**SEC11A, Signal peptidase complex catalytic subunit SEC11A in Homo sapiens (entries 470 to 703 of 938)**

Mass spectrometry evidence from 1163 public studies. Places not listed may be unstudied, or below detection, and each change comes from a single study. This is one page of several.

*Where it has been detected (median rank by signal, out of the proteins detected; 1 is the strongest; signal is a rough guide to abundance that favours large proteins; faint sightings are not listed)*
- pancreatic tumor stroma  no. 1200 of 1900 (1 study)
- iPSC-derived neuronal cells  no. 2400 of 7600 (1 study)
- LNCaP cells  no. 2100 of 6100 (6 studies, 1100 to 3400)
- HEK293 Flp-In cells  no. 2500 of 8400 (1 study)
- colon mucosa  no. 1900 of 4900 (1 study)
- naive T cells  no. 2000 of 5400 (1 study)
- kidney organoids  no. 1700 of 3800 (2 studies, 1000 to 2400)
- CD4+CCR6+ T cells  no. 1900 of 5000 (1 study)
- colon  no. 1800 of 4400 (6 studies, 630 to 2300)
- kidney cortex  no. 2100 of 6200 (1 study)
- MRC-5 cells (Homo sapiens with Simian adenovirus Y25 with Severe acute respiratory syndrome coronavirus 2)  no. 2100 of 5900 (1 study)
- U937 cells  no. 2100 of 5800 (5 studies, 1600 to 2600)
- LS174T cells  no. 1900 of 4700 (2 studies, 1400 to 2400)
- IMR-32 cells  no. 1600 of 3200 (1 study)
- RCC4 cells  no. 2200 of 6300 (1 study)
- HEL92.1.7 cells  no. 2100 of 5800 (1 study)
- OCI cells  no. 1500 of 2900 (1 study)
- C3A cells  no. 1600 of 3400 (1 study)
- cervical squamous cell carcinoma cells  no. 2200 of 6300 (1 study)
- A549 cells (Homo sapiens with Human adenovirus C serotype 5)  no. 2100 of 5600 (1 study)
- CD3+ T cells  no. 1600 of 3100 (1 study)
- iPSC-derived midbrain progenitor cells  no. 2300 of 6700 (1 study)
- PL45 cells  no. 1400 of 2500 (1 study)
- Huh7 cells (Homo sapiens with SARS coronavirus)  no. 2300 of 6500 (1 study)
- peripheral blood mononuclear cells  no. 2200 of 6100 (4 studies, 630 to 3000)
- neuroblastoma cells  no. 1700 of 3800 (1 study)
- epithelium overlying fibroblastic foci  no. 1400 of 2500 (1 study)
- 1BR3-hTERT cells  no. 2400 of 7400 (1 study)
- SNU-423 cells  no. 2300 of 6600 (1 study)
- pluripotent stem cell-derived neurons  no. 1800 of 4100 (1 study)
- LP-1 cells  no. 2600 of 8100 (1 study)
- SKM-1 cells  no. 2200 of 6000 (1 study)
- C-28/I2 cells  no. 1800 of 3800 (1 study)
- mature monocyte-derived dendritic cells  no. 1800 of 3800 (1 study)
- HFFF2 cells (Homo sapiens with Human betaherpesvirus 5)  no. 2400 of 6800 (1 study)
- H226 cells  no. 1600 of 3100 (1 study)
- SEM cells  no. 2600 of 8100 (1 study)
- HepaRG cells  no. 1400 of 2400 (1 study)
- Huh7 xenograft tumor (Homo sapiens with Mus musculus)  no. 1900 of 4400 (1 study)
- NCI-H660 cells  no. 2800 of 9500 (1 study)
- UT-7 cells  no. 2200 of 5900 (1 study)
- esophageal epithelium  no. 1500 of 2500 (1 study)
- heart  no. 1900 of 4300 (2 studies, 1800 to 2000)
- ECRF24 cells  no. 1700 of 3300 (1 study)
- HaCaT cells  no. 2200 of 5800 (5 studies, 620 to 2900)
- intrahepatic cholangiocarcinoma cell lines  no. 1500 of 2700 (1 study)
- KBM-7 cells  no. 2500 of 7500 (1 study)
- A549-ACE2 cells (Homo sapiens with Severe acute respiratory syndrome coronavirus 2)  no. 2200 of 5700 (3 studies, 2100 to 3100)
- PLB-985 cells  no. 2300 of 5900 (1 study)
- Caco-2 cells  no. 1800 of 3600 (6 studies, 630 to 2800)
- brain organoids (Homo sapiens with Oropouche virus)  no. 2100 of 5200 (1 study)
- synovial fibroblasts  no. 2300 of 6000 (1 study)
- A549-ACE2 cells (Homo sapiens with Severe acute respiratory syndrome-related coronavirus)  no. 2200 of 5700 (1 study)
- kidney  no. 1900 of 4200 (4 studies, 1600 to 2300)
- SQ20B cells  no. 1700 of 3200 (1 study)
- activated CD4+ T cells  no. 1700 of 3400 (1 study)
- Burkitt lymphoma tumor  no. 2100 of 4900 (1 study)
- OPM-2 cells  no. 2700 of 8100 (1 study)
- Tig120 fibroblasts  no. 1800 of 3500 (1 study)
- bone marrow mesenchymal progenitor cells  no. 1800 of 3500 (1 study)
- epidermis of skin equivalent  no. 1800 of 3700 (1 study)
- OKF6/TERT1 cells  no. 1900 of 4100 (1 study)
- visceral adipose tissue  no. 1400 of 2300 (1 study)
- HFFF2 cells  no. 2500 of 6700 (1 study)
- pancreatic stellate cells  no. 2000 of 4200 (1 study)
- LOUCY cells  no. 1800 of 3600 (1 study)
- dermal microvascular endothelial cells  no. 2500 of 6700 (2 studies, 1100 to 3800)
- U251 cells  no. 2200 of 5400 (3 studies, 1800 to 2600)
- fibroblasts (Homo sapiens with Human betaherpesvirus 5)  no. 2500 of 6900 (1 study)
- induced regulatory T cells  no. 1800 of 3500 (1 study)
- HGEK-16 gingival keratinocytes (Homo sapiens with Aggregatibacter actinomycetemcomitans)  no. 1800 of 3300 (1 study)
- soleus muscle  no. 1800 of 3600 (1 study)
- ileum  no. 1800 of 3500 (1 study)
- SW1990 cells  no. 2600 of 7000 (1 study)
- DAOY cells  no. 2400 of 5900 (2 studies, 1800 to 2900)
- SCC61 cells  no. 1800 of 3300 (1 study)
- SNU-C5 cells (Homo sapiens with Escherichia coli)  no. 2900 of 9100 (1 study)
- Kasumi-1 cells  no. 2400 of 5900 (1 study)
- OMM2.5 cells  no. 1800 of 3400 (1 study)
- cortical organoids  no. 2200 of 4900 (4 studies, 1600 to 4200)
- GAMG cells  no. 2600 of 7000 (2 studies, 2300 to 2900)
- A-498 cells  no. 2700 of 7400 (1 study)
- myoblasts  no. 1600 of 2700 (2 studies, 1400 to 1900)
- SD-1 cells  no. 2400 of 5700 (1 study)
- A549-ACE2 cells  no. 2400 of 5700 (3 studies, 2100 to 3100)
- N/TERT keratinocytes  no. 2200 of 4700 (1 study)
- hematopoietic stem cells  no. 1900 of 3500 (1 study)
- A549-hACE2 cells  no. 2600 of 6700 (1 study)
- HGEK-16 gingival keratinocytes (Homo sapiens with Aggregatibacter aphrophilus)  no. 1800 of 3300 (1 study)
- myoblasts (Homo sapiens with Zika virus)  no. 1800 of 3300 (1 study)
- iPSC-derived neural cells  no. 2900 of 8300 (1 study)
- lung microvascular endothelial cells  no. 2100 of 4600 (1 study)
- A549-hACE2 cells (Homo sapiens with Severe acute respiratory syndrome coronavirus 2)  no. 2600 of 6700 (1 study)
- KG-1 cells  no. 2500 of 6000 (1 study)
- SK-N-BE(2) cells (Homo sapiens with Human alphaherpesvirus 3)  no. 2400 of 5600 (1 study)
- interventricular septum  no. 2400 of 5400 (1 study)
- MOLT-16 cells  no. 1900 of 3400 (1 study)
- SUP-T1 cells  no. 1700 of 2700 (2 studies, 1400 to 1900)
- DKFZ-BT40 cells  no. 2400 of 5600 (1 study)
- SNU-C5 cells  no. 2900 of 8000 (1 study)
- THP-1 macrophages (Homo sapiens with Vaccinia virus)  no. 2700 of 7200 (1 study)
- intestinal epithelial cell monolayers  no. 2400 of 5500 (1 study)
- 1321N1 cells  no. 3400 of 11000 (1 study)
- MDA-MB-468 cells  no. 2600 of 6200 (4 studies, 1800 to 5200)
- ALL-SIL cells  no. 1900 of 3300 (1 study)
- H1944 cells  no. 1700 of 2700 (1 study)
- NT2-D1 cells  no. 2300 of 4800 (1 study)
- Caki-2 cells  no. 1900 of 3300 (1 study)
- circulating osteoprogenitor cells  no. 1800 of 2900 (1 study)
- femoral artery  no. 2000 of 3600 (1 study)
- 143B cells  no. 2200 of 4500 (1 study)
- memory T cells  no. 2500 of 5500 (1 study)
- NCI-H1568 cells  no. 2800 of 7200 (1 study)
- left ventricle  no. 2400 of 5300 (4 studies, 1900 to 3800)
- ascending colon  no. 1600 of 2300 (1 study)
- PL-21 cells  no. 2500 of 5700 (1 study)
- internal thoracic artery endothelial cells  no. 1800 of 3000 (1 study)
- Ishikawa cells  no. 2500 of 5400 (2 studies, 1300 to 3700)
- SCC-25 cells  no. 1900 of 3300 (1 study)
- TEX cells  no. 2800 of 6800 (1 study)
- small airway  no. 1700 of 2600 (1 study)
- KG-1a cells  no. 2600 of 6000 (1 study)
- HCCLM3 cells  no. 2600 of 5800 (1 study)
- T-ALL cells  no. 2400 of 4800 (2 studies, 1000 to 3700)
- U1 cells (Homo sapiens with Human immunodeficiency virus 1)  no. 2700 of 6400 (1 study)
- substantia nigra  no. 2500 of 5200 (1 study)
- HPB-ALL cells  no. 2000 of 3200 (1 study)
- ovarian carcinoma  no. 2300 of 4400 (1 study)
- HFFF-TERT fibroblasts  no. 2900 of 6900 (2 studies, 2500 to 3200)
- Hs 766T cells  no. 1800 of 2700 (1 study)
- BT-549 cells  no. 2500 of 5200 (2 studies, 2200 to 2900)
- ovarian clear cell carcinoma cells  no. 2700 of 6100 (1 study)
- KARPAS-45 cells  no. 2000 of 3400 (1 study)
- thymus  no. 1900 of 3100 (1 study)
- honeycomb cyst airway  no. 2100 of 3500 (1 study)
- LS180 cells  no. 3600 of 11000 (1 study)
- HFFF-TERT fibroblasts (Homo sapiens with Vaccinia virus)  no. 2900 of 6900 (2 studies, 2700 to 3200)
- lymphoblastoid cells  no. 2100 of 3600 (2 studies, 1800 to 2500)
- HSB-2 cells  no. 2000 of 3300 (1 study)
- HMEC-1 cells  no. 2000 of 3300 (1 study)
- nasal mucosa  no. 2200 of 4000 (1 study)
- lymphoma cell lines  no. 3400 of 9100 (1 study)
- A549 cells (Homo sapiens with Severe acute respiratory syndrome coronavirus 2)  no. 2200 of 4100 (4 studies, 1400 to 3100)
- HUVEC-CS cells  no. 2700 of 5900 (1 study)
- HaCaT cells (Homo sapiens with Human alphaherpesvirus 1)  no. 2700 of 5800 (1 study)
- UPMM2 cells  no. 1900 of 3000 (1 study)
- OCI-AML2 cells  no. 2800 of 6100 (1 study)
- iris  no. 1900 of 2800 (1 study)
- LM3 cells  no. 2600 of 5300 (1 study)
- SKOV3-IP1 cells  no. 2800 of 6300 (1 study)
- urinary bladder  no. 2400 of 4600 (1 study)
- midbrain organoids  no. 2800 of 6300 (1 study)
- paraganglioma  no. 2100 of 3500 (1 study)
- MOLT-4 cells  no. 2700 of 5600 (2 studies, 2000 to 3300)
- metastatic pancreatic ductal adenocarcinoma tumor  no. 3000 of 7000 (1 study)
- CCRF-CEM cells  no. 2200 of 3600 (1 study)
- PEER cells  no. 2100 of 3400 (1 study)
- right atrial appendage  no. 2300 of 3900 (1 study)
- HFFF-TERT fibroblasts (Homo sapiens with Human betaherpesvirus 5)  no. 3000 of 7000 (2 studies, 2100 to 4000)
- testis  no. 2800 of 5700 (1 study)
- colon submucosa/wall  no. 2000 of 3000 (1 study)
- low-grade serous ovarian cancer cells  no. 2100 of 3400 (1 study)
- HGEK-16 gingival keratinocytes  no. 2000 of 3100 (1 study)
- WPMY-1 cells  no. 2000 of 3100 (1 study)
- HSC-6 cells  no. 2100 of 3200 (1 study)
- MRC-5 cells  no. 2200 of 3500 (3 studies, 830 to 2200)
- CHME3 cells  no. 2300 of 3800 (1 study)
- MDA-MB-231-LM2 cells  no. 2700 of 5600 (1 study)
- HBEC3-KT cells  no. 2500 of 4600 (1 study)
- pleura  no. 2700 of 5500 (1 study)
- cartilage chondrocytes  no. 2000 of 3100 (1 study)
- Expi293F cells  no. 2200 of 3400 (1 study)
- EOL-1 cells  no. 2800 of 5900 (1 study)
- fibroblasts (Homo sapiens with human cytomegalovirus)  no. 3000 of 6600 (1 study)
- HGEK-16 gingival keratinocytes (Homo sapiens with Aggregatibacter aphrophilus with Aggregatibacter actinomycetemcomitans)  no. 2200 of 3300 (1 study)
- UPMD2 cells  no. 2100 of 3200 (1 study)
- dentate gyrus  no. 2600 of 4900 (1 study)
- ACHN cells  no. 2200 of 3400 (1 study)
- imBMEP-A cells  no. 2200 of 3500 (1 study)
- P12-ICHIKAWA cells  no. 2200 of 3300 (1 study)
- CD34+ hematopoietic stem/progenitor cells  no. 3200 of 7000 (1 study)
- pancreatic neuroendocrine neoplasm  no. 3200 of 7000 (1 study)
- trophectoderm stem cells  no. 2100 of 3000 (1 study)
- SK-MEL-28 cells  no. 3200 of 7000 (2 studies, 1300 to 5100)
- SIG-M5 cells  no. 3000 of 5800 (1 study)
- A549 cells (Homo sapiens with Simian adenovirus Y25 with Severe acute respiratory syndrome coronavirus 2)  no. 3100 of 6400 (1 study)
- OCI-AML5 cells  no. 3000 of 5900 (1 study)
- tonsil  no. 2700 of 5000 (1 study)
- HPAC cells  no. 2600 of 4300 (2 studies, 1500 to 3600)
- RKO cells  no. 3200 of 6500 (6 studies, 800 to 3800)
- Caco-2 cells (Homo sapiens with Severe acute respiratory syndrome coronavirus 2)  no. 2900 of 5200 (3 studies, 1800 to 3200)
- low-grade serous ovarian carcinoma cell lines  no. 2900 of 5500 (1 study)
- osteoblasts  no. 3400 of 7100 (1 study)
- SeAx cells  no. 2400 of 3500 (1 study)
- NLF cells  no. 2400 of 3600 (1 study)
- naive pluripotent stem cells  no. 2600 of 4300 (1 study)
- A1847 cells  no. 2700 of 4400 (1 study)
- olfactory bulb  no. 2300 of 3300 (1 study)
- K029A cells  no. 3300 of 6600 (1 study)
- AsPC-1 cells  no. 3400 of 6700 (1 study)
- TIG-3 cells  no. 3400 of 6700 (1 study)
- iPSC-derived retinal pigment epithelium  no. 3600 of 7600 (1 study)
- Flp-In 293 cells  no. 3700 of 7700 (1 study)
- urothelial cells  no. 3600 of 7500 (1 study)
- RS4;11 cells  no. 3200 of 5800 (1 study)
- Ewing sarcoma xenograft tumors (Homo sapiens with Mus musculus)  no. 3200 of 5600 (1 study)
- colon cancer cells  no. 3300 of 6100 (1 study)
- urothelial cells (Homo sapiens with BK polyomavirus)  no. 3800 of 7500 (1 study)
- heart left ventricle  no. 3600 of 6800 (2 studies, 2600 to 4600)
- brainstem  no. 2800 of 4000 (1 study)
- KMS-34 cells  no. 3000 of 4700 (1 study)
- SCaBER cells  no. 3300 of 5400 (1 study)
- fibroblasts (Homo sapiens with Murine respirovirus)  no. 3800 of 7300 (1 study)
- hippocampus  no. 3300 of 5300 (1 study)
- dental pulp stem cells  no. 3000 of 4400 (1 study)
- kidney tubulointerstitium  no. 3800 of 6800 (1 study)
- JeKo-1 cells  no. 3400 of 5500 (1 study)
- renal proximal tubular epithelial cells (Homo sapiens with BK polyomavirus)  no. 4100 of 7500 (1 study)
- Panc 10.05 cells  no. 3500 of 5500 (1 study)
- retinal pigment epithelium  no. 4000 of 7100 (1 study)
- renal proximal tubular epithelial cells  no. 4100 of 7500 (1 study)
- THP-1 cells (Homo sapiens with Semliki Forest virus)  no. 3400 of 4900 (1 study)
- GP2d cells  no. 3800 of 6200 (1 study)
- UM-UC-3 cells  no. 3600 of 5200 (1 study)
- temporal cortex  no. 3700 of 5300 (1 study)
- osteosarcoma cells  no. 4200 of 7100 (1 study)
- JJN-3 cells  no. 4700 of 8400 (1 study)
- Ewing sarcoma cells  no. 4300 of 7300 (1 study)
- giant cell tumor of bone cells  no. 4300 of 7000 (1 study)
- HFFF-TERT fibroblasts (Homo sapiens with human cytomegalovirus)  no. 3900 of 5800 (1 study)
- GSC456 glioblastoma stem cells  no. 4400 of 7000 (1 study)
- MEL202 R625G-DEG cells  no. 4700 of 7900 (1 study)
- NCI-H929 cells  no. 4900 of 8500 (1 study)
- OCI-Ly1 cells  no. 4800 of 7900 (1 study)